## Ppm1f (Protein phosphatase 1F), Rattus norvegicus

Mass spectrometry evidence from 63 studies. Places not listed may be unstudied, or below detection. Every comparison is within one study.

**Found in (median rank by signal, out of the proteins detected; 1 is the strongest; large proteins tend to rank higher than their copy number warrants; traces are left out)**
frontal cortex | #1100 of 5800 (2 studies, 1100 to 1200)
lung | #1200 of 5100 (3 studies, 900 to 2000)
left ventricle | #1400 of 5400 (1 study)
cerebellar white matter | #1400 of 4900 (1 study)
ependymal cells | #660 of 1100 (1 study)
cochlea | #930 of 2000 (1 study)
cardiac fibroblasts | #1100 of 2800 (1 study)
right atrium | #1600 of 5700 (1 study)
right ventricle | #1600 of 5300 (1 study)
left atrium | #1600 of 5600 (1 study)
lateral septum | #1300 of 3800 (1 study)
spinal cord | #1700 of 5500 (4 studies, 1300 to 2300)
cultured neuronal cells | #1800 of 6300 (1 study)
medial amygdala | #1500 of 4500 (1 study)
heart | #1500 of 4200 (9 studies, middle half 1100 to 1700)
heart ventricle | #1200 of 2100 (1 study)
brain | #1600 of 3200 (5 studies, 890 to 2200)
PC12 cells | #1700 of 3600 (3 studies, 420 to 2200)
heart left ventricle | #1700 of 3400 (3 studies, 1100 to 1700)
INS-1E cells | #2900 of 10000 (1 study)
nucleus accumbens | #2300 of 5900 (2 studies, 1700 to 2900)
skeletal muscle | #1800 of 3400 (1 study)
cerebellum molecular layer | #2200 of 5100 (1 study)
hippocampus | #2100 of 4800 (7 studies, 1400 to 3600)
neurointermediate lobe of pituitary | #2600 of 7400 (2 studies, 1900 to 3400)
RCS cells | #1800 of 3400 (1 study)
spleen | #1600 of 2600 (1 study)
glomerulus | #2500 of 6200 (1 study)
neocortex | #1800 of 3300 (1 study)
kidney | #2300 of 5100 (3 studies, 1700 to 4300)
liver | #2100 of 4100 (5 studies, 1300 to 2700)
trigeminal ganglion | #2300 of 4800 (1 study)
testis | #1800 of 2800 (1 study)
thymus | #2100 of 3800 (1 study)
INS-1 832/13 cells | #2000 of 3200 (1 study)
primitive heart tube | #3200 of 7100 (1 study)
cardiomyocytes | #2500 of 4200 (2 studies, 1300 to 3700)
astrocytes | #2500 of 3700 (1 study)
NR8383 cells | #3200 of 6000 (1 study)
INS-1 cells | #3000 of 5000 (1 study)
heart primordium | #3800 of 7200 (1 study)
cortical neurons | #3100 of 4700 (1 study)
kidney tubules | #3600 of 5900 (1 study)
bone marrow mesenchymal stromal cells | #4000 of 7300 (1 study)

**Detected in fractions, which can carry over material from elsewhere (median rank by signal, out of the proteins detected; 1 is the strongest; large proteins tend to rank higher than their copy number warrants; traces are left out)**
PC12 cells, culture medium | #490 of 1900 (1 study)
cultured neuronal cells, culture medium | #830 of 2900 (1 study)
INS-1E cells, cytoplasm | #1400 of 6800 (1 study)
frontal cortex, synaptosomes | #1700 of 6700 (1 study)

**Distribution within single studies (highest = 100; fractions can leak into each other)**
lung 100, brain 46, heart 45, spleen 28, down to testis 8
lung 100, skeletal muscle 55, kidney 44, testis 13
fractions of INS-1E cells: cytoplasm 100, whole 36, nucleus 2

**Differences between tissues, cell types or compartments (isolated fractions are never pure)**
Rattus norvegicus INS-1E cells | cytoplasm vs total lysate | 2.2× higher (n=3)
Rattus norvegicus INS-1E cells | nucleus vs total lysate | 9.9× lower (n=3)
Rattus norvegicus | kidney vs lung | 3.2× lower (n=8, technical repeats)
Rattus norvegicus | liver vs brain | 2× lower (n=8, technical repeats)
Rattus norvegicus | lung vs kidney | 2.1× higher (n=4)
Rattus norvegicus | testis vs kidney | 3.2× lower (n=4)